Title: Protein content of OCT4-FKBP knock-in mouse embryonic stem cells treated with DMSO [1-428 of 4710]

These mouse embryonic stem cells, derived from a different parental line than the SOX2 and NANOG lines, have the endogenous Pou5f1 gene, which encodes OCT4, fused to an FKBP(F36V) degron. Adding dTAG-13 targets OCT4 for rapid proteasomal degradation. This sample is the DMSO vehicle control, grown in 2i/LIF medium and analysed whole by label-free mass spectrometry.

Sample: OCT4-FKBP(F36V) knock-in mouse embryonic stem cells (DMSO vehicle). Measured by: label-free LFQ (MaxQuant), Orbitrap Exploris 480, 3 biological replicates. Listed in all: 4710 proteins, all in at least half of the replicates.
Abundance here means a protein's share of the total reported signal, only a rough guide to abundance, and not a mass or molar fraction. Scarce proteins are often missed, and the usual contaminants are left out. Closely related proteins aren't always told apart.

Asns [Q61024] [1.8%]
H2bc7/Hist1h2bp/H2bc3/… [P10853] [1.7%]
H2ax [P27661] [1.5%]
Gapdh [P16858] [1.4%]
Hist1h2ap/Hist1h2ao/Hist1h2an/… [C0HKE9] [1.3%]
H4c1 [P62806] [1.2%]
Eef1a1/Eef1a2 [P10126] [0.98%]
H3c2/H3c1 [P84228] [0.96%]
H1-2 [P15864] [0.73%]
Actg1/Actb [P63260] [0.7%]
Sfn [O70456] [0.61%]
Hsp90aa1 [P07901] [0.54%]
Hspa8 [P63017] [0.53%]
Npm1 [Q61937] [0.51%]
Trmt112 [Q9DCG9] [0.5%]
Eras [Q7TN89] [0.48%]
Hsp90ab1 [P11499] [0.46%]
Ptma [P26350] [0.43%]
H2ac20/Hist2h2aa1 [Q64523] [0.42%]
Ywhae [P62259] [0.41%]
Eno1 [P17182] [0.4%]
Tuba1b [P05213] [0.39%]
Prdx1 [P35700] [0.39%]
Tubb4b/Tubb4a [P68372] [0.37%]
Pkm [P52480] [0.36%]
Map4 [P27546] [0.35%]
Aldoa [P05064] [0.35%]
Ppia [P17742] [0.3%]
Rpl13 [P47963] [0.3%]
Rps4x [P62702] [0.3%]
Rps27a [P62983] [0.3%]
Rpl5 [P47962] [0.29%]
Npc2 [Q9Z0J0] [0.28%]
Txn [P10639] [0.28%]
Nme1 [P15532] [0.28%]
Ncl [P09405] [0.27%]
Slc25a5 [P51881] [0.27%]
Rps2 [P25444] [0.27%]
Rplp2 [P99027] [0.26%]
Sod1 [P08228] [0.26%]
Rps19 [Q9CZX8] [0.26%]
Eef2 [P58252] [0.25%]
H1-1 [P43275] [0.25%]
Hnrnpa2b1 [O88569] [0.25%]
Rpsa [P14206] [0.25%]
Rpl7 [P14148] [0.25%]
Rpl27 [P61358] [0.25%]
Eif5a [P63242] [0.25%]
Hmgb2 [P30681] [0.25%]
Ldha [P06151] [0.25%]
Pgk1 [P09411] [0.24%]
Serbp1 [Q9CY58] [0.24%]
Rpl19 [P84099] [0.24%]
Rps9 [Q6ZWN5] [0.23%]
Gatad2a [Q8CHY6] [0.23%]
Set [Q9EQU5] [0.23%]
H1-3 [P43277] [0.23%]
Rps3a [P97351] [0.23%]
Rps26 [P62855] [0.22%]
H1-5 [P43276] [0.22%]
Ran [P62827] [0.22%]
Rps16 [P14131] [0.22%]
Eif4a1 [P60843] [0.22%]
Mt2 [P02798] [0.22%]
Rpl21 [O09167] [0.22%]
Rps18 [P62270] [0.22%]
Hspe1 [Q64433] [0.22%]
Rps3 [P62908] [0.21%]
Rpl10a [P53026] [0.21%]
Tpt1 [P63028] [0.21%]
Ckb [Q04447] [0.21%]
Rpl18 [P35980] [0.21%]
Rps20 [P60867] [0.21%]
Pgam1 [Q9DBJ1] [0.21%]
Tubb5 [P99024] [0.2%]
Hnrnpf [Q9Z2X1] [0.2%]
Tpi1 [P17751] [0.2%]
Rps28 [P62858] [0.2%]
Hnrnpa3 [Q8BG05] [0.2%]
Hspd1 [P63038] [0.2%]
Pds5a [Q6A026] [0.2%]
Atp5f1a [Q03265] [0.2%]
Rpl13a [P19253] [0.2%]
Hnrnpa1 [P49312] [0.2%]
Rpl12 [P35979] [0.19%]
Rpl35 [Q6ZWV7] [0.19%]
Hmga1 [P17095] [0.19%]
Rpl23a [P62751] [0.19%]
Rpl6 [P47911] [0.19%]
H2az2/H2az1 [Q3THW5] [0.19%]
Rpl31 [P62900] [0.18%]
Rpl24 [Q8BP67] [0.18%]
Atp5f1b [P56480] [0.18%]
Rps17 [P63276] [0.18%]
Cfl1 [P18760] [0.18%]
Rpl3 [P27659] [0.18%]
Mt1 [P02802] [0.18%]
Rps15a [P62245] [0.18%]
Hnrnpu [Q8VEK3] [0.17%]
Rps13 [P62301] [0.17%]
Rpl26 [P61255] [0.17%]
Rps8 [P62242] [0.17%]
Rpl7a [P12970] [0.17%]
Ywhaz [P63101] [0.17%]
Rps25 [P62852] [0.17%]
Rps6 [P62754] [0.17%]
Cct6a [P80317] [0.17%]
Rpl32 [P62911] [0.17%]
Rpl18a [P62717] [0.17%]
Ywhag [P61982] [0.16%]
Rpl14 [Q9CR57] [0.16%]
Trim28 [Q62318] [0.16%]
Nme2 [Q01768] [0.16%]
Rps14 [P62264] [0.16%]
Septin1 [P42209] [0.16%]
Ftl1 [P29391] [0.16%]
Rps15 [P62843] [0.16%]
Rpl22 [P67984] [0.16%]
Rpl11 [Q9CXW4] [0.16%]
Rpl8 [P62918] [0.16%]
Eef1g [Q9D8N0] [0.16%]
Rps10 [P63325] [0.15%]
Rpl4 [Q9D8E6] [0.15%]
Rack1 [P68040] [0.15%]
Rpl10 [Q6ZWV3] [0.15%]
Rpl15 [Q9CZM2] [0.15%]
Hnrnpc [Q9Z204] [0.15%]
Hnrnpk [P61979] [0.15%]
Rpl35a [O55142] [0.15%]
Tpm3 [P21107] [0.15%]
Rpl30 [P62889] [0.15%]
Rps7 [P62082] [0.15%]
Eef1d [P57776] [0.15%]
Rpl17 [Q9CPR4] [0.14%]
Fkbp4 [P30416] [0.14%]
Hspa9 [P38647] [0.14%]
Rpl28 [P41105] [0.14%]
Ptms [Q9D0J8] [0.14%]
Calr [P14211] [0.14%]
Rps11 [P62281] [0.14%]
Rpl34 [Q9D1R9] [0.14%]
Cbx3 [P23198] [0.14%]
Mybbp1a [Q7TPV4] [0.14%]
Rps21 [Q9CQR2] [0.13%]
Hnrnpm [Q9D0E1] [0.13%]
Pcbp1 [P60335] [0.13%]
Cct8 [P42932] [0.13%]
Ahcy [P50247] [0.13%]
Hmgb1 [P63158] [0.13%]
Rps27 [Q6ZWU9] [0.13%]
Sumo2 [P61957] [0.13%]
Prdx4 [O08807] [0.13%]
Rpl29 [P47915] [0.12%]
Lmnb1 [P14733] [0.12%]
Pa2g4 [P50580] [0.12%]
Rps23 [P62267] [0.12%]
Tkt [P40142] [0.12%]
Anp32a [O35381] [0.12%]
Rplp0 [P14869] [0.12%]
Rpl23 [P62830] [0.12%]
Phb2 [O35129] [0.12%]
Fkbp3 [Q62446] [0.12%]
Ptbp3 [Q8BHD7] [0.12%]
Hspa5 [P20029] [0.12%]
Rps12 [P63323] [0.12%]
Rps5 [P97461] [0.12%]
Rpl36a [P83882] [0.12%]
Srsf2 [Q62093] [0.12%]
Tdh [Q8K3F7] [0.12%]
Rpl36 [P47964] [0.11%]
Ddx5 [Q61656] [0.11%]
Lrrc40 [Q9CRC8] [0.11%]
Psma2 [P49722] [0.11%]
Ranbp1 [P34022] [0.11%]
Prdx2 [Q61171] [0.11%]
Tbrg4 [Q91YM4] [0.11%]
Park7 [Q99LX0] [0.11%]
Actc1/Acta1/Actg2/… [P68033] [0.11%]
Cct2 [P80314] [0.11%]
Hnrnpab [Q99020] [0.11%]
Pcbp2 [Q61990] [0.11%]
Got2 [P05202] [0.11%]
Tln2 [Q71LX4] [0.11%]
Naca [P70670] [0.11%]
Cct7 [P80313] [0.11%]
Hsp90b1 [P08113] [0.11%]
Rpl27a [P14115] [0.11%]
Taldo1 [Q93092] [0.1%]
Pfn1 [P62962] [0.1%]
Hnrnpd [Q60668] [0.1%]
Phb1 [P67778] [0.099%]
Pdia3 [P27773] [0.099%]
Kpnb1 [P70168] [0.099%]
Cul4a [Q3TCH7] [0.099%]
Pabpc1 [P29341] [0.099%]
Tcp1 [P11983] [0.098%]
Fus [P56959] [0.098%]
Cct4 [P80315] [0.098%]
Gars1 [Q9CZD3] [0.097%]
Arhgdia [Q99PT1] [0.096%]
Parp1 [P11103] [0.096%]
Actbl2 [Q8BFZ3] [0.095%, seen in 2 of 3]
Mdh2 [P08249] [0.094%]
Actn4 [P57780] [0.094%]
Ybx1 [P62960] [0.093%]
Fhip2a [Q8CDM8] [0.093%]
Rps29 [P62274] [0.093%]
Nap1l4 [Q78ZA7] [0.093%]
Bcat1 [P24288] [0.091%]
Dbi [P31786] [0.091%]
Srsf6 [Q3TWW8] [0.091%]
Eef1b [O70251] [0.091%]
Fdft1 [P53798] [0.09%]
Vcp [Q01853] [0.089%]
Cct5 [P80316] [0.089%]
Nasp [Q99MD9] [0.089%]
Ywhaq [P68254] [0.089%]
Stip1 [Q60864] [0.088%]
Hspa4 [Q61316] [0.088%]
Psat1 [Q99K85] [0.088%]
Vdac2 [Q60930] [0.088%]
H1-4 [P43274] [0.087%]
Rpl39 [P62892] [0.086%, seen in 2 of 3]
Sfpq [Q8VIJ6] [0.086%]
Ldhb [P16125] [0.085%]
Slc25a3 [Q8VEM8] [0.085%]
Igf2bp1 [O88477] [0.084%]
Pkp4 [Q68FH0] [0.084%]
Mcm2 [P97310] [0.084%]
Dst [Q91ZU6] [0.084%]
Vdac3 [Q60931] [0.083%]
Ptges3 [Q9R0Q7] [0.083%]
P4hb [P09103] [0.083%]
Hnrnpl [Q8R081] [0.083%]
Fbl [P35550] [0.082%]
Rcc2 [Q8BK67] [0.082%]
Pcna [P17918] [0.081%]
Adh5 [P28474] [0.081%]
Snrpd2 [P62317] [0.081%]
Gdi2 [Q61598] [0.08%]
Hspb1 [P14602] [0.08%]
Rbbp7 [Q60973] [0.079%]
Rbmxl1 [Q91VM5] [0.079%]
Tagln2 [Q9WVA4] [0.079%]
Vdac1 [Q60932] [0.078%]
Cct3 [P80318] [0.078%]
Sub1 [P11031] [0.078%]
Ddx3x [Q62167] [0.078%]
Ppp1ca [P62137] [0.077%]
Ddx39a [Q8VDW0] [0.077%]
Gsta4 [P24472] [0.076%]
Rps24 [P62849] [0.075%]
Eif2s3x [Q9Z0N1] [0.075%]
Psma5 [Q9Z2U1] [0.075%]
Rpl9 [P51410] [0.075%]
Dars1 [Q922B2] [0.074%]
Alyref [O08583] [0.073%]
Eif2s2 [Q99L45] [0.073%]
Calm3/Calm2/Calm1/… [P0DP28] [0.072%]
Rpn1 [Q91YQ5] [0.071%]
Vim [P20152] [0.071%]
Psmd2 [Q8VDM4] [0.071%]
Atp5f1c [Q91VR2] [0.071%]
Rab6a [P35279] [0.071%]
Gpi [P06745] [0.071%]
Immt [Q8CAQ8] [0.07%]
Cltc [Q68FD5] [0.07%]
Mdh1 [P14152] [0.07%]
Cse1l [Q9ERK4] [0.07%]
Smc4 [Q8CG47] [0.07%]
Atp5f1d [Q9D3D9] [0.069%]
Nop2 [Q922K7] [0.069%]
Srsf7 [Q8BL97] [0.069%]
Rpl37a [P61514] [0.069%]
Hk2 [O08528] [0.069%]
Nop56 [Q9D6Z1] [0.068%]
Rpl37 [Q9D823] [0.068%]
Paics [Q9DCL9] [0.068%]
Shmt2 [Q9CZN7] [0.068%]
Tardbp [Q921F2] [0.067%]
Rab11fip1 [Q9D620] [0.067%]
G3bp1 [P97855] [0.067%]
Dynll1 [P63168] [0.066%]
Tra2b [P62996] [0.065%]
Impdh2 [P24547] [0.065%]
Slc25a4 [P48962] [0.065%]
Ywhab [Q9CQV8] [0.065%]
Mcm7 [Q61881] [0.064%]
Mat2a [Q3THS6] [0.064%]
Skp1 [Q9WTX5] [0.064%]
Aars1 [Q8BGQ7] [0.064%]
Khsrp [Q3U0V1] [0.064%]
Eif4b [Q8BGD9] [0.064%]
Abce1 [P61222] [0.064%]
Pgd [Q9DCD0] [0.064%]
Ncbp1 [Q3UYV9] [0.063%]
Cnbp [P53996] [0.063%]
Fscn1 [Q61553] [0.063%]
Pebp1 [P70296] [0.062%]
Fabp3 [P11404] [0.062%]
Cd9 [P40240] [0.062%]
Hint1 [P70349] [0.062%]
Ddx21 [Q9JIK5] [0.062%]
Bzw1 [Q9CQC6] [0.062%]
Canx [P35564] [0.061%]
Atp5pd [Q9DCX2] [0.061%]
Phgdh [Q61753] [0.061%]
Adam24 [Q9R160] [0.061%]
Mthfd1 [Q922D8] [0.061%]
Eif3c [Q8R1B4] [0.06%]
Usp5 [P56399] [0.06%]
Pdia4 [P08003] [0.06%]
Psmc2 [P46471] [0.06%]
Lgals1 [P16045] [0.06%]
Mcm3 [P25206] [0.06%]
Eif2s1 [Q6ZWX6] [0.06%]
Rps27l [Q6ZWY3] [0.059%]
Mcm4 [P49717] [0.059%]
St13 [Q99L47] [0.059%]
Tufm [Q8BFR5] [0.059%]
Cacybp [Q9CXW3] [0.059%]
Rbbp4 [Q60972] [0.059%]
Mcm6 [P97311] [0.059%]
Fkbp1a [P26883] [0.059%]
Mrps16 [Q9CPX7] [0.058%]
Usp7 [Q6A4J8] [0.058%]
Kars1 [Q99MN1] [0.058%]
Psmb1 [O09061] [0.058%]
Ppp2r1a [Q76MZ3] [0.058%]
Stmn1 [P54227] [0.058%]
Uqcrc2 [Q9DB77] [0.058%]
Colgalt1 [Q8K297] [0.058%]
Eif3h [Q91WK2] [0.058%]
Mcm5 [P49718] [0.058%]
Actn1 [Q7TPR4] [0.058%]
Macroh2a1 [Q9QZQ8] [0.058%]
Nudc [O35685] [0.057%]
Atp5po [Q9DB20] [0.057%]
Ube2l3 [P68037] [0.057%]
Ezr [P26040] [0.057%]
Fau [P62862] [0.057%]
G3bp2 [P97379] [0.057%]
Ube2n [P61089] [0.057%]
Ube2d3 [P61079] [0.057%]
Snrpd1 [P62315] [0.057%]
Dstn [Q9R0P5] [0.057%]
Cs [Q9CZU6] [0.057%]
Snrpb/Snrpn [P27048] [0.057%]
Smyd5 [Q3TYX3] [0.057%]
Uba1 [Q02053] [0.057%]
Ipo5 [Q8BKC5] [0.056%]
Rab7a [P51150] [0.056%]
Ass1 [P16460] [0.056%]
Fasn [P19096] [0.056%]
Ptbp1 [P17225] [0.055%]
Erh [P84089] [0.055%]
Snu13 [Q9D0T1] [0.055%]
Hdgf [P51859] [0.055%]
Matr3 [Q8K310] [0.054%]
Srsf3 [P84104] [0.054%]
Myh9 [Q8VDD5] [0.053%]
Eif1ax [Q8BMJ3] [0.053%]
Snrpf [P62307] [0.053%]
Upp1 [P52624] [0.053%]
Nqo1 [Q64669] [0.053%]
Lap3 [Q9CPY7] [0.053%]
Fubp1 [Q91WJ8] [0.053%]
Kdm3a [Q6PCM1] [0.053%]
Sarnp [Q9D1J3] [0.053%]
Snrpd3 [P62320] [0.052%]
Calu [O35887] [0.052%]
Fdps [Q920E5] [0.052%]
Nutf2 [P61971] [0.052%]
Tubb2b [Q9CWF2] [0.052%]
Anp32b [Q9EST5] [0.052%]
Arf1/Arf3 [P84078] [0.051%]
Idh2 [P54071] [0.051%]
Atp5pb [Q9CQQ7] [0.051%]
Syncrip [Q7TMK9] [0.05%]
Ppib [P24369] [0.05%]
Cfdp1 [O88271] [0.05%]
Apmap [Q9D7N9] [0.05%]
Gnb1 [P62874] [0.05%]
Psma1 [Q9R1P4] [0.05%]
Upf1 [Q9EPU0] [0.05%]
Slc2a3 [P32037] [0.05%]
Cyb5b [Q9CQX2] [0.049%]
Plin3 [Q9DBG5] [0.049%]
Idh1 [O88844] [0.049%]
Uqcrc1 [Q9CZ13] [0.049%]
Sumo1 [P63166] [0.049%]
Marcksl1 [P28667] [0.049%]
Psmb4 [P99026] [0.049%]
Eif3a [P23116] [0.049%]
Akap12 [Q9WTQ5] [0.049%]
Eif3i [Q9QZD9] [0.049%]
Ppil1 [Q9D0W5] [0.049%]
Acly [Q91V92] [0.048%]
Eif5b [Q05D44] [0.048%]
Aco2 [Q99KI0] [0.048%]
Gsto1 [O09131] [0.048%]
Caprin1 [Q60865] [0.048%]
Acp1 [Q9D358] [0.048%]
Uba2 [Q9Z1F9] [0.048%]
Srsf1 [Q6PDM2] [0.048%]
Rab1a [P62821] [0.047%]
Sugt1 [Q9CX34] [0.047%]
Slc3a2 [P10852] [0.047%]
Dhfr [P00375] [0.047%]
Lbr [Q3U9G9] [0.047%]
Sec61a1 [P61620] [0.047%]
Nono [Q99K48] [0.047%]
Ptprz1 [B9EKR1] [0.047%]
Psma7 [Q9Z2U0] [0.047%]
Rbm8a [Q9CWZ3] [0.047%]
Hdac1 [O09106] [0.047%]
Marcks [P26645] [0.047%]
Ywhah [P68510] [0.046%]
Sdha [Q8K2B3] [0.046%]
Psip1 [Q99JF8] [0.046%]
Atp5me [Q06185] [0.046%]
Cstb [Q62426] [0.046%]
Apex1 [P28352] [0.046%]
Dnaja1 [P63037] [0.046%]
Snrpa [Q62189] [0.046%]
Hat1 [Q8BY71] [0.046%]
Psmc4 [P54775] [0.046%]
Elavl1 [P70372] [0.045%]

Alongside the usual histones, glycolytic enzymes and ribosomal proteins, the ES-cell-specific small GTPase ERAS ranks among the most abundant proteins. ERAS is a known marker of undifferentiated mouse stem cells.